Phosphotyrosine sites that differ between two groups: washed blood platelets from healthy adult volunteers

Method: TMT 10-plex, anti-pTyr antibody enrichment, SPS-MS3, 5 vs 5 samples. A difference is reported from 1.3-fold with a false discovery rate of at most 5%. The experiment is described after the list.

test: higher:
Gene name	Site	Accession	Fold	Consistent replicates
SYK	Y348	P43405	95-fold	5/5
PLCG2	Y753	P16885	93-fold	5/5
SYK	Y525	P43405	63-fold	5/5
PLCG2	Y1245	P16885	59-fold	5/5
SYK	Y630	P43405	34-fold	5/5
PLCG2	Y1217	P16885	32-fold	3/3
SYK	Y352	P43405	30-fold	5/5
AGTRAP	Y133	Q6RW13	29-fold	4/4
SLC35D3	Y311	Q5M8T2	27-fold	5/5
LAT	Y220	O43561	25-fold	3/3
GRAP2	Y45	O75791	24-fold	5/5
CBL	Y552	P22681	23-fold	5/5
PLCG2	Y759	P16885	23-fold	5/5
TOM1L2	Y404	Q6ZVM7	13-fold	5/5
CDC37	Y278	Q16543	12-fold	5/5
CTTN	Y178	Q14247	8.7-fold	5/5
SYK	Y526	P43405	8.1-fold	5/5
DENND2C	Y185	Q68D51	8-fold	5/5
OPHN1	Y370	O60890	8-fold	5/5
STAM2	Y192	O75886	7.5-fold	4/4
FCGR2A	Y281	P12318	7-fold	4/4
CTTN	Y141	Q14247	6.7-fold	5/5
TOM1	Y386	O60784	6.4-fold	4/4
SCARF1	Y692	Q14162	6.3-fold	5/5
TEC	Y228	P42680	5.7-fold	4/4
ITSN2	Y553	Q9NZM3	5.7-fold	5/5
FES	Y713	P07332	5.7-fold	4/4
HGS	Y289	O14964	5.5-fold	5/5
CTTN	Y154	Q14247	5.3-fold	5/5
HGS	Y286	O14964	5.2-fold	5/5
MICALL2	Y59	Q8IY33	4.9-fold	5/5
CTTN	Y334	Q14247	4.5-fold	5/5
PDLIM1	Y321	O00151	4.3-fold	5/5
FCER1G	Y58	P30273	4.2-fold	5/5
FCER1G	Y65	P30273	4-fold	5/5
ITSN2	Y968	Q9NZM3	4-fold	5/5
INPPL1	Y886	O15357	3.9-fold	5/5
NCK2	Y50	O43639	3.9-fold	5/5
DAPP1	Y139	Q9UN19	3.8-fold	5/5
PTPN18	Y426	Q99952	3.6-fold	3/3
MAPK14	Y182	Q16539	3.5-fold	5/5
CALD1	Y682	Q05682	3.3-fold	4/4
SLC9A9	Y631	Q8IVB4	3.2-fold	5/5
CBL	Y674	P22681	3.1-fold	5/5
FCER1G	Y76	P30273	3.1-fold	5/5
GAB1	Y627	Q13480	3.1-fold	4/4
WAS	Y212	P42768	3-fold	5/5
TNK2	Y827	Q07912	2.9-fold	5/5
PTPN18	Y389	Q99952	2.8-fold	5/5
SCAMP1	Y73	O15126	2.7-fold	3/3
BTK	Y551	Q06187	2.7-fold	5/5
PIK3C2A	Y73	O00443	2.7-fold	5/5
SHC1	Y427	P29353	2.7-fold	5/5
CTTN	Y446	Q14247	2.6-fold	5/5
DOK2	Y299	O60496	2.6-fold	5/5
CTTN	Y421	Q14247	2.5-fold	5/5
DENND2C	Y228	Q68D51	2.5-fold	5/5
TAGLN2	Y8	P37802	2.3-fold	5/5
GCSAML	Y110	Q5JQS6	2.3-fold	5/5
CAP1	Y31	Q01518	2.2-fold	5/5
ACTN1	Y842	P12814	2.2-fold	5/5
PRKCD	Y313	Q05655	2.2-fold	5/5
PDLIM1	Y151	O00151	2.2-fold	5/5
ADAM9	Y769	Q13443	2.2-fold	5/5
ENSA	Y70	O43768	2.2-fold	5/5
PTPN6	Y564	P29350	2.1-fold	5/5
ZNF185	Y581	O15231	2.1-fold	4/5
ACTB	Y198	P60709	2-fold	5/5
TUBB1	Y55	Q9H4B7	2-fold	5/5
ZYX	Y172	Q15942	1.9-fold	5/5
CASS4	Y231	Q9NQ75	1.9-fold	4/4
TAGLN2	Y192	P37802	1.9-fold	5/5
INPPL1	Y986	O15357	1.9-fold	4/4
EMD	Y85	P50402	1.9-fold	5/5
AP3D1	Y682	O14617	1.8-fold	5/5
PRKCD	Y334	Q05655	1.8-fold	5/5
RAB1A	Y112	P62820	1.8-fold	5/5
FN3K	Y184	Q9H479	1.8-fold	4/4
TMOD3	Y86	Q9NYL9	1.8-fold	5/5
DOK1	Y398	Q99704	1.7-fold	5/5
PYM1	Y45	Q9BRP8	1.7-fold	5/5
CSRP1	Y71	P21291	1.7-fold	5/5
FYN	Y440	P06241	1.7-fold	5/5
BTK	Y134	Q06187	1.7-fold	5/5
DOK1	Y337	Q99704	1.7-fold	5/5
STAT5A	Y694	P42229	1.7-fold	5/5
CRKL	Y251	P46109	1.6-fold	5/5
VCL	Y537	P18206	1.6-fold	5/5
CAVIN2	Y399	O95810	1.6-fold	5/5
BANK1	Y737	Q8NDB2	1.5-fold	5/5
MYH9	Y9	P35579	1.5-fold	5/5
TEC	Y513	P42680	1.5-fold	5/5
WAS	Y291	P42768	1.5-fold	4/5
TPM1	Y162	P09493	1.4-fold	5/5
BTK	Y223	Q06187	1.4-fold	5/5
PTPN6	Y536	P29350	1.3-fold	5/5

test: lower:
Gene	Site	Accession	Fold	Consistent replicates
ACO2	Y513	Q99798	3.4-fold	5/5
HSD17B4	Y73	P51659	3.2-fold	3/3
ESYT1	Y1009	Q9BSJ8	3-fold	5/5
YWHAZ	Y128	P63104	2.9-fold	4/5
FAM20B	Y138	O75063	2.8-fold	5/5
RAN	Y39	P62826	2.8-fold	5/5
PDHB	Y67	P11177	2.8-fold	4/4
SKAP2	Y151	O75563	2.6-fold	3/3
DNAJA2	Y54	O60884	2.5-fold	4/4
TREML1	Y281	Q86YW5	2.5-fold	5/5
RAB37	Y131	Q96AX2	2.5-fold	3/3
DAAM1	Y912	Q9Y4D1	2.4-fold	5/5
RAP1A	Y159	P62834	2.3-fold	4/5
PPBP	Y58	P02775	2.2-fold	5/5
PDIA5	Y481	Q14554	2.2-fold	4/5
MMRN1	Y330	Q13201	2.2-fold	5/5
GADD45GIP1	Y166	Q8TAE8	2.2-fold	5/5
PSTPIP2	Y267	Q9H939	2.2-fold	4/4
MGME1	Y342	Q9BQP7	2.2-fold	5/5
ARHGAP35	Y1087	Q9NRY4	2.2-fold	5/5
CAP1	Y354	Q01518	2.1-fold	5/5
LYN	Y321	P07948	2.1-fold	4/5
PRKAR2B	Y202	P31323	2.1-fold	4/5
DIAPH1	Y424	O60610	2.1-fold	5/5
HSPD1	Y227	P10809	2.1-fold	4/4
JAK2	Y934	O60674	2.1-fold	5/5
MRPL19	Y273	P49406	2.1-fold	4/5
ACOX3	Y286	O15254	2-fold	4/5
PARVB	Y116	Q9HBI1	2-fold	5/5
WDR1	Y96	O75083	2-fold	5/5
CCNB1IP1	Y125	Q9NPC3	2-fold	5/5
MPIG6B	Y237	O95866	2-fold	5/5
ACSM3	Y57	Q53FZ2	2-fold	4/5
FGR	Y34	P09769	2-fold	4/5
FGG	Y135	P02679	2-fold	4/4
LDHA	Y239	P00338	2-fold	5/5
TUBB3	Y340	Q13509	1.9-fold	5/5
PYGL	Y76	P06737	1.9-fold	5/5
ATP2C1	Y452	P98194	1.9-fold	5/5
PPIF	Y121	P30405	1.9-fold	5/5
FYB1	Y571	O15117	1.9-fold	5/5
EEF1A1P5	Y141	Q5VTE0	1.9-fold	5/5
SUSD3	Y162	Q96L08	1.8-fold	4/4
FERMT3	Y436	Q86UX7	1.8-fold	5/5
UMPS	Y37	P11172	1.8-fold	5/5
PAG1	Y227	Q9NWQ8	1.8-fold	5/5
LDHB	Y240	P07195	1.8-fold	5/5
SELP	Y64	P16109	1.8-fold	5/5
PARD3	Y1127	Q8TEW0	1.8-fold	5/5
LYN	Y265	P07948	1.7-fold	5/5
PRKCB	Y195	P05771	1.7-fold	5/5
PIK3R1	Y452	P27986	1.7-fold	4/5
BIN2	Y232	Q9UBW5	1.7-fold	5/5
VCL	Y100	P18206	1.7-fold	4/5
PDK1	Y49	Q15118	1.6-fold	5/5
ACTN4	Y693	O43707	1.6-fold	5/5
NNT	Y288	Q13423	1.6-fold	5/5
RASA1	Y952	P20936	1.6-fold	3/3
PEAR1	Y925	Q5VY43	1.6-fold	4/4
SSBP1	Y73	Q04837	1.6-fold	5/5
DYRK1A	Y321	Q13627	1.6-fold	5/5
CAMK1	Y150	Q14012	1.6-fold	5/5
LAMP1	Y336	P11279	1.5-fold	5/5
PPA2	Y241	Q9H2U2	1.5-fold	5/5
SKAP2	Y152	O75563	1.5-fold	5/5
ITGB1	Y783	P05556	1.5-fold	5/5
CD226	Y322	Q15762	1.5-fold	5/5
MYCT1	Y225	Q8N699	1.5-fold	5/5
PRKCA	Y195	P17252	1.5-fold	5/5
PECAM1	Y713	P16284	1.5-fold	5/5
LYN	Y194	P07948	1.5-fold	5/5
MPIG6B	Y211	O95866	1.5-fold	5/5
CD84	Y296	Q9UIB8	1.5-fold	4/5
FCGR2A	Y288	P12318	1.5-fold	5/5
MYH9	Y754	P35579	1.5-fold	5/5
LTBP1	Y523	Q14766	1.5-fold	5/5
PLEK	Y277	P08567	1.4-fold	5/5
PDHA1	Y242	P08559	1.4-fold	5/5
PAG1	Y317	Q9NWQ8	1.4-fold	5/5
HSD17B4	Y676	P51659	1.4-fold	5/5
TUBA1B	Y399	P68363	1.4-fold	5/5
MYH9	Y1805	P35579	1.4-fold	5/5
PTPRJ	Y1071	Q12913	1.4-fold	5/5
ITGB3	Y773	P05106	1.4-fold	5/5
G6PD	Y401	P11413	1.4-fold	5/5
GSK3A	Y279	P49840	1.4-fold	5/5
MRPS27	Y90	Q92552	1.4-fold	5/5
LYN	Y397	P07948	1.3-fold	5/5
SKAP2	Y325	O75563	1.3-fold	5/5
SARS2	Y52	Q9NP81	1.3-fold	5/5
FRMD4B	Y870	Q9Y2L6	1.3-fold	5/5
PTK2	Y570	Q05397	1.3-fold	5/5

The two groups: CRP-XL (10 µg/ml, 5 min) vs resting. Washed platelets from healthy adult donors were left resting or stimulated for five minutes with cross-linked collagen-related peptide (CRP-XL), a GPVI agonist that starts a Src-family kinase, SYK and PLCγ2 signalling cascade. Both states contained apyrase, indomethacin and eptifibatide to block ADP and thromboxane feedback and αIIbβ3-mediated aggregation. Tyrosine-phosphorylated peptides were enriched with an anti-phosphotyrosine antibody and quantified with isobaric tags.

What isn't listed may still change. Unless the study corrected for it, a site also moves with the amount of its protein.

The strongest increases fall on the heart of the GPVI pathway: SYK activation-loop and linker tyrosines (Y348, Y352, Y525, Y526), PLCG2 Y753, Y759, Y1217 and Y1245, and the adapters LAT and GRAP2 (GADS). The Tec-family kinases TEC and BTK also rise, BTK more modestly. The Fc receptor FCGR2A, which signals through its own ITAM, also gains phosphorylation. Decreases are smaller. They include sites on PAG1, which recruits the inhibitory kinase Csk, on the receptor PEAR1, and on several mitochondrial enzymes.